**Drosophila melanogaster Tango11 – Transport and Golgi organization protein 11**

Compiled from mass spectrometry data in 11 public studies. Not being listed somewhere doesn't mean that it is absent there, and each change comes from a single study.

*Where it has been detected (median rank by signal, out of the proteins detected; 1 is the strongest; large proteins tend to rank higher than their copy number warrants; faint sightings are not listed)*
  flight muscle — #1200 of 2200 (1 study)
  head — #2200 of 5300 (3 studies, 2100 to 2300)
  prepupa — #2700 of 6900 (1 study)
  larva — #2700 of 5100 (2 studies, 1900 to 3400)
  testis — #3800 of 5700 (1 study)

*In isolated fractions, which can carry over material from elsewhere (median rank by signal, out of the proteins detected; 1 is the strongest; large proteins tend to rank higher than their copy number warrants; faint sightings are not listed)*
  L2-4 cells, final pellet — #980 of 3300 (1 study)
  L2-4 cells, soluble nuclear extract — #1100 of 3800 (1 study)
  L2-4 cells, membranes — #1100 of 3900 (1 study)

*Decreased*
  dissected guts of adult female Drosophila melanogaster | P. entomophila infection (16 h) vs uninfected | 1.5x (n=5)

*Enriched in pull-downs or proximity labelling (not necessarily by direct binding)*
  NeutrAvidin pull-downs of biotinylated proteins from fat body of Drosophila melanogaster larvae 6 h after wing imaginal disc ablation | cytosolic V5-TurboID vs lacZ without TurboID | quantified only in cytosolic V5-TurboID (n=3)
  NeutrAvidin pull-downs of biotinylated proteins from fat body of Drosophila melanogaster larvae 0 h after wing imaginal disc ablation | cytosolic V5-TurboID vs lacZ without TurboID | quantified only in cytosolic V5-TurboID (n=3)
  NeutrAvidin pull-downs of biotinylated proteins from fat body of non-ablated Drosophila melanogaster larvae, sampled at the 0 h time point | cytosolic V5-TurboID vs lacZ without TurboID | quantified only in cytosolic V5-TurboID (n=3)

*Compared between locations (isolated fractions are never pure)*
  Drosophila melanogaster | jump muscle vs flight muscle | 1.4x lower (n=2)